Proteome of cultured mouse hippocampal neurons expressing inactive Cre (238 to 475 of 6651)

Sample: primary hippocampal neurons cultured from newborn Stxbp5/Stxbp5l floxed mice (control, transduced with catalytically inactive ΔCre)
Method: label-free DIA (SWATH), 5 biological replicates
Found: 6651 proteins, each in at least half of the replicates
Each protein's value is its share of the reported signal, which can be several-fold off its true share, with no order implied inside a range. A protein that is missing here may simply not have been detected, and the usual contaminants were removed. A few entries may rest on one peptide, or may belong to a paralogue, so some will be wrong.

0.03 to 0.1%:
Aars1; Acat2; Acly; Acot1/Acot6/Acot5/…; Actn1; Actr1a/Actr1b; Actr2; Actr3b/Actr3; Add1; Ak1; Aldh1l1; Aldh1l2/Aldh1l1; Anxa6; Ap1b1/Ap2b1; Ap2a2; Apoe; Arf5; Arl3; Arl8a; Arpc3; Arpc5; Atp1a2.
Atp2b1/Atp2b4/Atp2b2; Atp5pb; Atp6v0d1; Atp6v1c1; Atp6v1h; Bcar3; Bin2/Bin1/Amph; Bsg; Cadps; Calb2; Cand1; Capza2; Capzb; Cbr1; Cct2; Cct5; Cct6a; Cct7; Ckmt1; Clta; Cmpk1; Copa.
Coro1a; Coro1c; Cox4i1; Cpe; Cpne2/Cpne7/Cpne9/…; Ctsb; Cttn; Cyb5b; Cycs; Dars1; Dbi; Dbn1; Dclk2; Dctn2; Dcx/Dclk1; Ddah2/Ddah1; Ddost; Dlst; Dnm1l; Dpysl4; Dync1h1; Eef1b.
Eef1d; Eif4a1; Eif6; Ephx1; Erp29; Etfa; Fasn; Fdps; Fh; Fkbp1a; Ganab; Get3; Gigyf2; Glul; Gm2a; Gmfb; Gpc4; Gpm6b; Gsk3b; Gsta4; Gstm5; Gstp1.
H1-4; H1-5; H2az1/H2az2; Hadha; Hadhb; Hint1; Hk2/Hk1; Hmgcs1; Hnrnpa3; Hnrnpab; Hnrnpc; Hnrnpm; Hnrnpu; Hpcal1/Hpca; Hspe1; Ide; Idh2; Idh3a; Idh3b; Impa1; Kif5c/Kif5a/Kif5b; Kpnb1.
Lamp1; Lasp1; Map1lc3a; Map2; Mapk1; Mapre1; Mapre3; Mif; Msn; Myh10; Myh11/Myh10; Myh9; Mylk3/Mylk4/Mylk2; Ncald; Ncdn; Ncl; Ndrg2; Ndrg3; Ndufs1; Negr1; Nme2; Nras/Kras/Hras.
Nsdhl; Ntm; Ola1; Opcml; P4hb; Pa2g4; Pabpc1l/Pabpc1; Parva; Pcbp1; Pdha1; Pdhb; Pea15; Phb1; Phb2; Phyhipl/Phyhip; Pld3; Ppa1; Ppid; Prkaca/Prkacb; Psma3; Psma4; Psma6.
Psma7; Psmb1; Psmb2; Psmb4; Psmb5; Psmb6; Psmc3; Psmd8; Qdpr; Rab14; Rab2a/Rab2b; Rab3d/Rab8a/Rab8b/…; Rab5a; Rack1; Rala/Ralb; Rap2b/Rap2a/Rap2c; Rida; Rpl13a; Rpl17; Rpl19; Rpl23a; Rpl24.
Rpl27; Rpl31; Rpl34; Rpl35; Rpl5; Rpl7a; Rpl9; Rplp0; Rplp2; Rps10; Rps12; Rps13; Rps18; Rps23; Rps25; Rps26; Rps3a; Rps4x; Rps7; Rps8; Rtn4; Rufy3.
Ruvbl2; Sdhb; Septin2; Septin5; Septin7; Septin9; Serpinh1; Set; Sfxn3; Sh3gl1/Sh3gl2; Slc25a11; Slc25a12; Slc25a22; Slc25a31; Slc3a2; Snap25; Sod2; Sptan1; Sptbn1; Srm; Srsf1; Srsf2.
Srsf3; Srsf5/Srsf6/Srsf4; St13; Stip1; Stmn1/Stmn2; Sucla2; Tpm1; Tpt1; Tufm; Txndc17; Txnrd1; Uba1; Ube2v1/Ube2v2; Uqcrc1; Usp5; Vapa; Vat1; Yars2.